Rattus norvegicus Emc7, Endoplasmic reticulum membrane protein complex subunit 7

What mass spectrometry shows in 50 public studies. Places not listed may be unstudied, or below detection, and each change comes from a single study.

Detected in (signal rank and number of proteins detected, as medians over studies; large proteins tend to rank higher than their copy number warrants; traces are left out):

R28 cells: rank 450 of 4200 (1 study)
INS-1E cells: rank 1200 of 10000 (1 study)
kidney tubules: rank 1100 of 5900 (1 study)
submandibular gland: rank 1000 of 4700 (1 study)
glomerulus: rank 1300 of 6200 (1 study)
NR8383 cells: rank 1700 of 6000 (1 study)
atrial cardiomyocytes: rank 1500 of 4400 (1 study)
cultured neuronal cells: rank 1800 of 6300 (1 study)
kidney: rank 1900 of 6200 (4 studies, 1100 to 2600)
PC12 cells: rank 1500 of 3600 (1 study)
hippocampus: rank 2200 of 8000 (3 studies, 1800 to 3400)
biotube graft: rank 1000 of 1600 (1 study)
cardiomyocytes: rank 1500 of 3500 (2 studies, 1100 to 2000)
Sertoli cells: rank 1700 of 4400 (1 study)
cerebral cortex: rank 1800 of 3900 (1 study)
liver: rank 1700 of 3700 (7 studies, 770 to 2000)
skeletal muscle: rank 1700 of 3400 (1 study)
prostate: rank 1800 of 3900 (1 study)
astrocytes: rank 1800 of 3700 (1 study)
RCS cells: rank 1700 of 3400 (1 study)
INS-1 cells: rank 2100 of 5000 (1 study)
bone marrow mesenchymal stromal cells: rank 2600 of 7300 (1 study)
trigeminal ganglion: rank 2100 of 4800 (1 study)
cardiac fibroblasts: rank 1600 of 2800 (1 study)
heart: rank 2300 of 5500 (4 studies, 1900 to 2800)
primitive heart tube: rank 2700 of 7100 (1 study)
heart left ventricle: rank 2000 of 3400 (3 studies, 1900 to 2200)
brain: rank 2600 of 5400 (2 studies, 1300 to 3900)
oligodendrocyte precursor cells: rank 2200 of 3400 (1 study)
heart primordium: rank 3200 of 7200 (1 study)
frontal cortex: rank 2900 of 5800 (2 studies, 2000 to 3900)
cerebellum molecular layer: rank 2800 of 5100 (1 study)
spinal cord: rank 3300 of 6700 (2 studies, 3200 to 3400)
lung: rank 3500 of 7600 (2 studies, 3500 to 3600)
cortical neurons: rank 2800 of 4700 (1 study)
cerebellar white matter: rank 2900 of 4900 (1 study)
medial amygdala: rank 2800 of 4500 (1 study)
spermatocytes: rank 2800 of 4300 (1 study)
testis: rank 2900 of 4400 (2 studies, 2000 to 3800)
neurointermediate lobe of pituitary: rank 4300 of 7000 (1 study)

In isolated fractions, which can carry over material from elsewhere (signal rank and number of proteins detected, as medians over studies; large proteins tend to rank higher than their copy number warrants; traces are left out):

INS-1E cells, membranes: rank 580 of 9300 (1 study)
L6 myoblasts, membranes: rank 1000 of 6200 (1 study)
INS-1E cells, nucleus: rank 2400 of 9300 (1 study)

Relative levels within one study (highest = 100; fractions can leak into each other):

skeletal muscle 100, kidney 77, lung 33, testis 31
fractions of INS-1E cells: membranes 100, whole 35, nucleus 15

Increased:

colonic epithelial cells isolated from male Wistar Munich rats; bile acid diet (1% w/w, 10 days) vs control diet: 1.4x (n=5)

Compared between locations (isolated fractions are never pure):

Rattus norvegicus; brain vs liver: 1.6x lower (n=3)
Rattus norvegicus INS-1E cells; membrane fraction vs total lysate: 2x higher (n=3)
Rattus norvegicus INS-1E cells; nucleus vs total lysate: 2.5x lower (n=3)
Rattus norvegicus; lung vs kidney: 2.5x lower (n=4)
Rattus norvegicus; testis vs kidney: 2.3x lower (n=4)